Collagenase 3 (Mmp13) in Rattus norvegicus

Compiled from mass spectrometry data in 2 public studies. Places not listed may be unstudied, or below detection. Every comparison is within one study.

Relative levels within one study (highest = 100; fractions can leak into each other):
* angiotumoroids 100, microvascular fragment spheroids 39, tumor cell spheroids 8

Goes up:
* angiotumoroid (tumor cells plus microvascular fragments) vs tumor cell spheroid — angiotumoroids of primary rat breast tumor cells co-cultured with adipose-derived microvascular fragments in low-attachment culture vs spheroids of primary rat breast tumor cells grown in low-attachment culture — 12-fold (n=4)
* angiotumoroid (tumor cells plus microvascular fragments) vs microvascular fragment spheroid — angiotumoroids of primary rat breast tumor cells co-cultured with adipose-derived microvascular fragments in low-attachment culture vs spheroids of rat adipose-derived microvascular fragments grown in low-attachment culture — 2.6-fold (n=4)
* 3D spheroid culture vs 2D monolayer culture — primary cells from DMBA-induced mammary tumours of female Wistar rats, expanded in culture — quantified only in 3D spheroid (n=5)